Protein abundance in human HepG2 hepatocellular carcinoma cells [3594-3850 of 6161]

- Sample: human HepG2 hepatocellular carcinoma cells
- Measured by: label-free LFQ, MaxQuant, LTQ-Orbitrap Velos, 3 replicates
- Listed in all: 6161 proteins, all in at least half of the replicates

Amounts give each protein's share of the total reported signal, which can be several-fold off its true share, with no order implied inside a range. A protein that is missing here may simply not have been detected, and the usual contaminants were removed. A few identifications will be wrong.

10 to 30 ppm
Gene	Protein
ABCB7	Iron-sulfur clusters transporter ABCB7, mitochondrial
ACAD11	Acyl-CoA dehydrogenase family member 11
ACAD8	Isobutyryl-CoA dehydrogenase, mitochondrial
AGTRAP	Type-1 angiotensin II receptor-associated protein
AHCYL1	S-adenosylhomocysteine hydrolase-like protein 1
ANKS1A	Ankyrin repeat and SAM domain-containing protein 1A
AP1G2	AP-1 complex subunit gamma-like 2
AP3S1	AP-3 complex subunit sigma-1
APOBEC3C	DNA dC->dU-editing enzyme APOBEC-3C
ARFIP2	Arfaptin-2
ARHGEF16	Rho guanine nucleotide exchange factor 16
ARID4B	AT-rich interactive domain-containing protein 4B
ARMC6	Armadillo repeat-containing protein 6
ATP6AP2	Renin receptor
AUH	Methylglutaconyl-CoA hydratase, mitochondrial
AUP1	Lipid droplet-regulating VLDL assembly factor AUP1
B4DN80	Peptidyl-prolyl cis-trans isomerase
B4DNA3	Adenylyl cyclase-associated protein
BAIAP2L1	BAR/IMD domain-containing adapter protein 2-like 1
BAZ2A	Bromodomain adjacent to zinc finger domain protein 2A
BICD2	Protein bicaudal D homolog 2
BLTP3A	Bridge-like lipid transfer protein family member 3A
C1GALT1C1	C1GALT1-specific chaperone 1
C1orf50	Uncharacterized protein C1orf50
CA5A	Carbonic anhydrase 5A, mitochondrial
CADM1	Cell adhesion molecule 1
CALB2	Calretinin
CBR4	3-oxoacyl-[acyl-carrier-protein] reductase
CBX8	Chromobox protein homolog 8
CCDC90B	Coiled-coil domain-containing protein 90B, mitochondrial
CD63	CD63 antigen
CDKAL1	Threonylcarbamoyladenosine tRNA methylthiotransferase
CDR2	Cerebellar degeneration-related protein 2
CFI	Complement factor I
CHD2	Chromodomain-helicase-DNA-binding protein 2
CHMP7	Charged multivesicular body protein 7
CKMT1A	Creatine kinase U-type, mitochondrial
CLCN7	H(+)/Cl(-) exchange transporter 7
CLIP2	CAP-Gly domain-containing linker protein 2
CNNM3	Metal transporter CNNM3
CNOT10	CCR4-NOT transcription complex subunit 10
CNOT3	CCR4-NOT transcription complex subunit 3
COPG2	Coatomer subunit gamma-2
COX16	Cytochrome c oxidase assembly protein COX16 homolog, mitochondrial
CRBN	Protein cereblon
CREG1	Protein CREG1
CRIP2	Cysteine-rich protein 2
CRLF1	Cytokine receptor-like factor 1
CROT	Peroxisomal carnitine O-octanoyltransferase
CSNK1D	Casein kinase I isoform delta
CTDP1	RNA polymerase II subunit A C-terminal domain phosphatase
CUX1	Homeobox protein cut-like 1
CXXC1	CXXC-type zinc finger protein 1
D2HGDH	D-2-hydroxyglutarate dehydrogenase, mitochondrial
DCUN1D3	DCN1-like protein 3
DDA1	DET1- and DDB1-associated protein 1
DEGS1	Sphingolipid delta(4)-desaturase DES1
DHPS	Deoxyhypusine synthase
DHTKD1	2-oxoadipate dehydrogenase complex component E1
DHX57	Putative ATP-dependent RNA helicase DHX57
DIP2B	Disco-interacting protein 2 homolog B
DNPH1	5-hydroxymethyl-dUMP N-hydrolase
DOHH	Deoxyhypusine hydroxylase
DPAGT1	UDP-N-acetylglucosamine--dolichyl-phosphate N-acetylglucosaminephosphotransferase
DPY19L1	Protein C-mannosyl-transferase DPY19L1
DUS3L	tRNA-dihydrouridine(47) synthase [NAD(P)(+)]-like
ECE1	Endothelin-converting enzyme 1
EDEM3	ER degradation-enhancing alpha-mannosidase-like protein 3
EIF4E2	Putative uncharacterized protein EIF4E2
EIF4EBP1	Eukaryotic translation initiation factor 4E-binding protein 1
ENGASE	Cytosolic endo-beta-N-acetylglucosaminidase
EP400	E1A-binding protein p400
ERCC5	DNA excision repair protein ERCC-5
FAF1	FAS-associated factor 1
FBXO30	F-box only protein 30
FIBP	Acidic fibroblast growth factor intracellular-binding protein
FITM2	Acyl-coenzyme A diphosphatase FITM2
FMR1	Fragile X messenger ribonucleoprotein 1
FOXK1	Forkhead box protein K1
GABARAP	Gamma-aminobutyric acid receptor-associated protein
GBA2	Non-lysosomal glucosylceramidase
GGT1/GGT3P	Glutathione hydrolase 1 proenzyme
GMFB	Glia maturation factor beta
GNB2	Guanine nucleotide-binding protein G(I)/G(S)/G(T) subunit beta-2
GOLGA1	Golgin subfamily A member 1
GOLGA5	Golgin subfamily A member 5
GOLM2	Protein GOLM2
GOLT1B	Vesicle transport protein GOT1B
GPATCH8	G patch domain-containing protein 8
GRK2	Beta-adrenergic receptor kinase 1
GTF2B	Transcription initiation factor IIB
GUSB	Beta-glucuronidase
HDDC3	Guanosine-3',5'-bis(diphosphate) 3'-pyrophosphohydrolase MESH1
HELLS	Lymphoid-specific helicase
HELZ2	3'-5' exoribonuclease HELZ2
HGH1	Protein HGH1 homolog
HMGN2	Non-histone chromosomal protein HMG-17
IFRD1	Interferon-related developmental regulator 1
IFT25	Intraflagellar transport protein 25 homolog
IGBP1	Immunoglobulin-binding protein 1
INTS14	Integrator complex subunit 14
IQSEC2	IQ motif and SEC7 domain-containing protein 2
IREB2	Iron-responsive element-binding protein 2
ISY1	Pre-mRNA-splicing factor ISY1 homolog
KDM4B	Lysine-specific demethylase 4B
KHK	Ketohexokinase
KIFAP3	Kinesin-associated protein 3
KLHL14	Kelch-like protein 14
LAMTOR3	Ragulator complex protein LAMTOR3
LEMD3	Inner nuclear membrane protein Man1
LENG8	Leukocyte receptor cluster member 8
LGMN	Legumain
LIG1	DNA ligase 1
LLGL1	Lethal(2) giant larvae protein homolog 1
LPCAT2	Lysophosphatidylcholine acyltransferase 2
LSM12	Protein LSM12
LSM14A	Protein LSM14 homolog A
LSM14B	Protein LSM14 homolog B
LYRM4	LYR motif-containing protein 4
MAP2K6	Dual specificity mitogen-activated protein kinase kinase 6
MAP3K20	Mitogen-activated protein kinase kinase kinase 20
MAPK14	Mitogen-activated protein kinase 14
MBD2	Methyl-CpG-binding domain protein 2
MDC1	Mediator of DNA damage checkpoint protein 1
MED10	Mediator of RNA polymerase II transcription subunit 10
MGAT2	Alpha-1,6-mannosyl-glycoprotein 2-beta-N-acetylglucosaminyltransferase
MPG	DNA-3-methyladenine glycosylase
MPHOSPH6	M-phase phosphoprotein 6
MPRIP	Myosin phosphatase Rho-interacting protein
MRPL23	Large ribosomal subunit protein uL23m
MRPS2	Small ribosomal subunit protein uS2m
MRPS26	Small ribosomal subunit protein mS26
MTARC2	Mitochondrial amidoxime reducing component 2
MTCL2	Microtubule cross-linking factor 2
MTRF1L	Peptide chain release factor 1-like, mitochondrial
MYCBP2	E3 ubiquitin-protein ligase MYCBP2
MYO10	Unconventional myosin-X
MYO5A	Unconventional myosin-Va
NAA16	N-alpha-acetyltransferase 16, NatA auxiliary subunit
NAPB	Beta-soluble NSF attachment protein
NDUFAF7	Protein arginine methyltransferase NDUFAF7, mitochondrial
NELFA	Negative elongation factor A
NMRAL1	NmrA-like family domain-containing protein 1
NOL12	Nucleolar protein 12
NSMCE4A	Non-structural maintenance of chromosomes element 4 homolog A
NUDT3	Diphosphoinositol polyphosphate phosphohydrolase 1
NXN	Nucleoredoxin
OAS3	2'-5'-oligoadenylate synthase 3
OCIAD1	OCIA domain-containing protein 1
OCLN	Occludin
OGFOD3	2-oxoglutarate and iron-dependent oxygenase domain-containing protein 3
OSGEP	tRNA N6-adenosine threonylcarbamoyltransferase
OTUD6B	Deubiquitinase OTUD6B
OXSM	3-oxoacyl-[acyl-carrier-protein] synthase, mitochondrial
PAAF1	Proteasomal ATPase-associated factor 1
PACS1	Phosphofurin acidic cluster sorting protein 1
PANX1	Pannexin-1
PARP4	Protein mono-ADP-ribosyltransferase PARP4
PAXBP1	PAX3- and PAX7-binding protein 1
PBXIP1	Pre-B-cell leukemia transcription factor-interacting protein 1
PFDN1	Prefoldin subunit 1
PHF6	PHD finger protein 6
PIKFYVE	1-phosphatidylinositol 3-phosphate 5-kinase
PLXNA1	Plexin-A1
POLR1E	DNA-directed RNA polymerase I subunit RPA49
POLR2L	DNA-directed RNA polymerases I, II, and III subunit RPABC5
PPP2R5A	Serine/threonine-protein phosphatase 2A 56 kDa regulatory subunit alpha isoform
PPP2R5E	Serine/threonine-protein phosphatase 2A 56 kDa regulatory subunit epsilon isoform
PRIM1	DNA primase small subunit
PRKAB1	5'-AMP-activated protein kinase subunit beta-1
PRKCZ	Protein kinase C zeta type
PRPF39	Pre-mRNA-processing factor 39
PRUNE1	Exopolyphosphatase PRUNE1
PSMD10	26S proteasome non-ATPase regulatory subunit 10
PTP4A2	Protein tyrosine phosphatase type IVA 2
PTPN2	Tyrosine-protein phosphatase non-receptor type 2
PUM2	Pumilio homolog 2
QTRT2	Queuine tRNA-ribosyltransferase accessory subunit 2
RAB22A	Ras-related protein Rab-22A
RAB23	Ras-related protein Rab-23
RAB29	Ras-related protein Rab-7L1
RAB39B	Ras-related protein Rab-39B
RAB9A	Ras-related protein Rab-9A
RABGEF1	Rab5 GDP/GTP exchange factor
RAP2C	Ras-related protein Rap-2c
RBBP6	E3 ubiquitin-protein ligase RBBP6
RBM38	RNA-binding protein 38
RBM45	RNA-binding protein 45
RDH13	Retinol dehydrogenase 13
REEP3	Receptor expression-enhancing protein 3
REXO4	RNA exonuclease 4
RGPD5/RGPD8	RANBP2-like and GRIP domain-containing protein 5/6
RIC8B	Chaperone Ric-8B
RIMOC1	RAB7A-interacting MON1-CCZ1 complex subunit 1
RMC1	Regulator of MON1-CCZ1 complex
RMND5A	E3 ubiquitin-protein transferase RMND5A
RNGTT	mRNA-capping enzyme
RPL39/RPL39P5	Large ribosomal subunit protein eL39
RPP38	Ribonuclease P protein subunit p38
RSBN1	Lysine-specific demethylase 9
RSPRY1	RING finger and SPRY domain-containing protein 1
SAFB2	Scaffold attachment factor B2
SBF1	Myotubularin-related protein 5
SBNO1	Protein strawberry notch homolog 1
SCAF4	SR-related and CTD-associated factor 4
SEC14L2	Putative uncharacterized protein SEC14L2
SETD1A	Histone-lysine N-methyltransferase SETD1A
SFXN4	Sideroflexin-4
SH3BGRL3	SH3 domain-binding glutamic acid-rich-like protein 3
SHFL	Shiftless antiviral inhibitor of ribosomal frameshifting protein
SHPK	Sedoheptulokinase
SLC12A2	Solute carrier family 12 member 2
SMAD4	Mothers against decapentaplegic homolog 4
SMARCD1	SWI/SNF-related matrix-associated actin-dependent regulator of chromatin subfamily D member 1
SMG5	Nonsense-mediated mRNA decay factor SMG5
SNTB2	Beta-2-syntrophin
SNX27	Sorting nexin-27
SNX7	Sorting nexin-7
SRCAP	Helicase SRCAP
SRCIN1	SRC kinase signaling inhibitor 1
SRFBP1	Serum response factor-binding protein 1
STAT6	Signal transducer and activator of transcription 6
STK3	Serine/threonine-protein kinase 3
STX12	Syntaxin-12
SULT1A2	Sulfotransferase 1A2
SYNJ2	Synaptojanin-2
TAB1	TGF-beta-activated kinase 1 and MAP3K7-binding protein 1
TAGLN2	Transgelin-2
TBC1D2	TBC1 domain family member 2A
TBCEL	Tubulin-specific chaperone cofactor E-like protein
TIMM21	Mitochondrial import inner membrane translocase subunit Tim21
TJAP1	Tight junction-associated protein 1
TLK1	Serine/threonine-protein kinase tousled-like 1
TMEM126A	Transmembrane protein 126A
TNKS1BP1	182 kDa tankyrase-1-binding protein
TNRC6B	Trinucleotide repeat-containing gene 6B protein
TRIAP1	TP53-regulated inhibitor of apoptosis 1
TSPAN14	Tetraspanin-14
TUBA4A	Tubulin alpha-4A chain
TUBGCP6	Gamma-tubulin complex component 6
UBE2F	NEDD8-conjugating enzyme UBE2F
UBR7	Putative E3 ubiquitin-protein ligase UBR7
UCKL1	Uridine-cytidine kinase-like 1
USE1	Vesicle transport protein USE1
USP32	Ubiquitin carboxyl-terminal hydrolase 32
USP36	Ubiquitin carboxyl-terminal hydrolase 36
VPS35L	VPS35 endosomal protein-sorting factor-like
VPS51	Vacuolar protein sorting-associated protein 51 homolog
WDR44	WD repeat-containing protein 44
WDR45B	WD repeat domain phosphoinositide-interacting protein 3
WDR70	WD repeat-containing protein 70
YIPF5	Protein YIPF5
YJU2	Splicing factor YJU2
ZC3H11A	Zinc finger CCCH domain-containing protein 11A
ZNF593	Zinc finger protein 593
ZNRD2	Protein ZNRD2
ZYX	Zyxin